Mus musculus RNA 3'-terminal phosphate cyclase (RtcA) [Q9D7H3] (entries 1 to 158 of 316)

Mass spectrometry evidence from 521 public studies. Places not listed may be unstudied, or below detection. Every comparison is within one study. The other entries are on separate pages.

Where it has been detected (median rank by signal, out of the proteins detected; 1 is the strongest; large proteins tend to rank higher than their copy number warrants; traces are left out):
* J774A.1 cells (Mus musculus with Mycobacterium smegmatis) [rank 100 of 390 (1 study)]
* primary myoblasts [rank 740 of 5000 (2 studies, 710 to 770)]
* round spermatids [rank 820 of 6100 (2 studies, 740 to 900)]
* NSC-34 cells [rank 890 of 6300 (1 study)]
* naive CD4+ T cells [rank 720 of 3500 (4 studies, 160 to 2000)]
* quadriceps muscle [rank 780 of 4000 (3 studies, 570 to 1400)]
* peripheral nerve [rank 750 of 2900 (1 study)]
* marginal zone B cells [rank 980 of 4900 (1 study)]
* cortical astrocytes [rank 1100 of 6500 (1 study)]
* splenic marginal zone B cells [rank 990 of 4900 (1 study)]
* neuroblastoma tumor [rank 1300 of 8200 (2 studies, 1200 to 1500)]
* spleen B cells [rank 1200 of 5900 (2 studies, 1100 to 1200)]
* testis [rank 1300 of 5900 (7 studies, 960 to 1800)]
* neocortex [rank 1200 of 5100 (1 study)]
* spermatocytes [rank 1400 of 7000 (1 study)]
* Hepa 1-6 cells [rank 1500 of 7800 (1 study)]
* B cells [rank 1400 of 6000 (3 studies, 970 to 2100)]
* kidney glomerulus [rank 1700 of 8800 (1 study)]
* cancer-associated fibroblasts [rank 1300 of 5500 (1 study)]
* activated CD4+ T cells [rank 1200 of 4600 (2 studies, 1100 to 1300)]
* retinal progenitor cells [rank 1300 of 4700 (1 study)]
* neural retina [rank 1500 of 6200 (2 studies, 980 to 1900)]
* spinal cord neural stem cells [rank 1400 of 5400 (1 study)]
* activated B cells [rank 1700 of 7800 (2 studies, 1200 to 2100)]
* C2C12 cells [rank 1500 of 6100 (2 studies)]
* spleen T cells [rank 1100 of 3300 (1 study)]
* dorsal root ganglion [rank 1700 of 7900 (3 studies, 1400 to 2500)]
* naive CD8+ T cells [rank 1300 of 4700 (2 studies, 1200 to 1400)]
* oocytes [rank 1100 of 3600 (5 studies, 780 to 1300)]
* ML-1 cells [rank 1600 of 7000 (1 study)]
* gastrocnemius muscle [rank 1100 of 3100 (6 studies, 730 to 1400)]
* pluripotent stem cells [rank 1600 of 7000 (1 study)]
* small cell lung cancer cells [rank 1500 of 5700 (1 study)]
* retina [rank 1200 of 3800 (14 studies, middle half 1100 to 1400)]
* lung fibroblasts [rank 1700 of 7100 (1 study)]
* somites [rank 1700 of 7500 (1 study)]
* nucleus pulposus [rank 1300 of 4300 (1 study)]
* forebrain excitatory neurons [rank 1400 of 4700 (1 study)]
* Th2 cells [rank 1700 of 7200 (2 studies, 1400 to 2000)]
* cortical neurons (Mus musculus with West Nile virus) [rank 1400 of 4800 (1 study)]
* anterior presomitic mesoderm [rank 1800 of 7500 (1 study)]
* embryonic cerebral cortex [rank 1600 of 6200 (2 studies, 1400 to 1900)]
* full-grown oocytes [rank 1300 of 3800 (2 studies, 1200 to 1300)]
* iKras PDAC cells [rank 1500 of 5100 (1 study)]
* subcutaneous adipose tissue [rank 1900 of 8700 (1 study)]
* late 2-cell embryo [rank 1500 of 5200 (2 studies, 1200 to 1800)]
* rod photoreceptors [rank 690 of 1100 (1 study)]
* activated splenocytes [rank 1500 of 5000 (1 study)]
* spinal cord stem cell cultures [rank 1500 of 4900 (1 study)]
* blood myeloid cells [rank 1700 of 6000 (1 study)]
* posterior presomitic mesoderm [rank 1900 of 7400 (1 study)]
* soleus muscle [rank 1500 of 4900 (4 studies, 1100 to 1800)]
* lung neutrophils [rank 1400 of 4000 (2 studies, 630 to 2200)]
* glomeruli [rank 2200 of 9700 (1 study)]
* neural progenitor cells [rank 1500 of 4600 (2 studies, 1300 to 1700)]
* natural killer cells [rank 1500 of 4600 (2 studies, 1300 to 1700)]
* immortalized macrophages [rank 1600 of 4900 (1 study)]
* visceral adipose tissue [rank 2100 of 8700 (1 study)]
* triceps brachii muscle [rank 1000 of 2000 (1 study)]
* MII oocytes [rank 1700 of 5200 (3 studies, 1100 to 1900)]
* LM3 cells [rank 1700 of 5800 (1 study)]
* head [rank 1800 of 5800 (1 study)]
* muscle [rank 1400 of 3500 (2 studies, 930 to 1800)]
* muscle stem cells [rank 1800 of 5900 (2 studies, 1600 to 2000)]
* late 1-cell embryo [rank 1700 of 5200 (2 studies, 1400 to 1900)]
* spinal cord macrophages [rank 2100 of 8400 (1 study)]
* muscle-tendon junction [rank 1400 of 3400 (1 study)]
* spleen [rank 1900 of 6600 (11 studies, middle half 1700 to 3000)]
* CD8+ T cells [rank 1900 of 6600 (13 studies, middle half 1800 to 2400)]
* spermatogonia [rank 1800 of 5900 (2 studies, 1500 to 2200)]
* mIMCD-3 cells [rank 1700 of 5100 (2 studies, 1400 to 2000)]
* sciatic nerve [rank 1800 of 5500 (6 studies, 930 to 2700)]
* skeletal muscle [rank 1400 of 3600 (13 studies, middle half 1300 to 1600)]
* bone marrow [rank 2100 of 7600 (2 studies, 1900 to 2300)]
* hematopoietic progenitor cells [rank 2000 of 6600 (1 study)]
* embryonic fibroblasts [rank 1800 of 5300 (24 studies, middle half 1600 to 2200)]
* IMG microglial cells [rank 2100 of 7700 (2 studies, 2100 to 2200)]
* mini-oocytes [rank 1900 of 6000 (1 study)]
* embryo [rank 1800 of 5400 (2 studies, 1600 to 2000)]
* N9 microglia [rank 1900 of 6300 (1 study)]
* microglia [rank 1900 of 6100 (8 studies, middle half 1500 to 2600)]
* lung tumor [rank 1700 of 5000 (2 studies, 1500 to 1900)]
* thymus [rank 2200 of 7800 (3 studies, 1600 to 2400)]
* gastruloids [rank 1800 of 5000 (1 study)]
* cytotoxic T cells [rank 2000 of 6600 (5 studies, 1900 to 2300)]
* 2-cell embryo [rank 1100 of 1800 (2 studies, 990 to 1200)]
* cortical neurons [rank 1900 of 5500 (7 studies, 1500 to 2600)]
* tibialis anterior muscle [rank 1200 of 2400 (2 studies, 920 to 1600)]
* B16 cells [rank 1900 of 5600 (1 study)]
* bone marrow pro/pre-B cells [rank 1700 of 4200 (1 study)]
* 4-cell embryo [rank 1600 of 3600 (2 studies, 1400 to 1700)]
* cortical cultures (Mus musculus with Human alphaherpesvirus 1) [rank 1700 of 4100 (1 study)]
* cultured microglia [rank 2200 of 7000 (1 study)]
* 1-cell embryo [rank 1300 of 2500 (1 study)]
* cardiac outflow tract [rank 2000 of 6200 (1 study)]
* B16-F10 cells [rank 2200 of 7400 (1 study)]
* NIH-3T3 cells [rank 1900 of 5300 (6 studies, 1700 to 2800)]
* T cells [rank 2000 of 6100 (3 studies, 1300 to 2800)]
* adipose tissue [rank 2100 of 6500 (1 study)]
* hippocampal neurons [rank 2300 of 7300 (2 studies, 1700 to 2800)]
* 8-cell embryo [rank 1300 of 2400 (3 studies, 770 to 1800)]
* hepatoma cells [rank 2500 of 8600 (1 study)]
* calvarial osteoblasts [rank 1800 of 4800 (1 study)]
* large intestine [rank 2300 of 7300 (1 study)]
* brain endothelial cells [rank 2100 of 6400 (2 studies, 2000 to 2300)]
* LLC cells [rank 2000 of 5500 (1 study)]
* pericytes [rank 1900 of 5000 (1 study)]
* AML12 cells [rank 2100 of 5800 (2 studies, 1900 to 2200)]
* cardiac endothelial cells [rank 1300 of 2100 (1 study)]
* olfactory bulb [rank 1900 of 4800 (2 studies, 1400 to 2300)]
* blood progenitor cells [rank 2500 of 8300 (1 study)]
* CD4+ T cells [rank 2200 of 6600 (8 studies, middle half 1700 to 2500)]
* bEnd.3 cells [rank 2000 of 5300 (2 studies, 1800 to 2200)]
* γδT17 cells [rank 2100 of 6100 (1 study)]
* bone marrow inflammatory monocytes [rank 2300 of 6700 (1 study)]
* glomerular endothelial cells [rank 1800 of 4000 (1 study)]
* glomerulus [rank 2000 of 5100 (4 studies, 810 to 2800)]
* inhibitory forebrain neurons [rank 1700 of 3800 (1 study)]
* neural stem cells [rank 1800 of 4000 (3 studies, 1200 to 2000)]
* RAW264.7 cells [rank 2100 of 5300 (3 studies, 2000 to 2300)]
* lung adenocarcinoma cells [rank 2100 of 5500 (1 study)]
* primary neurons [rank 2800 of 9200 (1 study)]
* mammary tumor cells [rank 1500 of 2700 (1 study)]
* pre-B cells [rank 1600 of 3000 (2 studies, 1400 to 1800)]
* mesangial cells [rank 1700 of 3500 (1 study)]
* striatum [rank 2400 of 6500 (5 studies, 2000 to 4500)]
* Y1 cells [rank 1700 of 3400 (1 study)]
* podocytes [rank 2200 of 5500 (2 studies, 2100 to 2300)]
* thalamus [rank 2800 of 8800 (1 study)]
* thoracic aorta [rank 2600 of 7900 (1 study)]
* morula [rank 2000 of 4300 (2 studies, 1800 to 2100)]
* cardiomyocytes [rank 2300 of 5800 (2 studies, 1800 to 2800)]
* forebrain [rank 2600 of 7600 (1 study)]
* MutuDC cells [rank 2400 of 6400 (1 study)]
* BMA3.1A7 cells [rank 2200 of 5500 (1 study)]
* cortical cultures [rank 1900 of 4200 (1 study)]
* right atrium [rank 2200 of 5500 (2 studies, 2000 to 2400)]
* embryonic stem cells [rank 2100 of 4900 (26 studies, middle half 1800 to 2400)]
* cerebellum [rank 2400 of 6300 (6 studies, 1700 to 2700)]
* E0771 cells [rank 2400 of 6000 (1 study)]
* pancreatic cancer cells [rank 2600 of 7100 (1 study)]
* GT1-7 cells [rank 1900 of 3700 (1 study)]
* lymph node T cells [rank 2600 of 7000 (1 study)]
* midbrain [rank 2200 of 5100 (1 study)]
* Hoxb8-derived macrophages [rank 2200 of 5100 (2 studies, 1700 to 2700)]
* kidney medullary cells [rank 2000 of 4200 (1 study)]
* CT26 cells [rank 1400 of 2100 (1 study)]
* tail tendon [rank 1500 of 2300 (1 study)]
* BV-2 cells [rank 2400 of 6100 (4 studies, 1700 to 3400)]
* CGR8 cells [rank 2400 of 6000 (1 study)]
* left atrium [rank 2300 of 5300 (2 studies, 2100 to 2400)]
* MIN6 cells [rank 2900 of 8300 (1 study)]
* skin fibroblasts [rank 2300 of 5400 (1 study)]
* spinal cord [rank 1800 of 3400 (4 studies, 1200 to 1900)]
* liver endothelial cells [rank 2000 of 4100 (1 study)]
* hypothalamus [rank 2600 of 6700 (4 studies, 2000 to 3300)]
* cerebral cortex [rank 2400 of 5800 (10 studies, middle half 2200 to 3000)]
* fibroblasts [rank 2600 of 6400 (2 studies, 2300 to 2800)]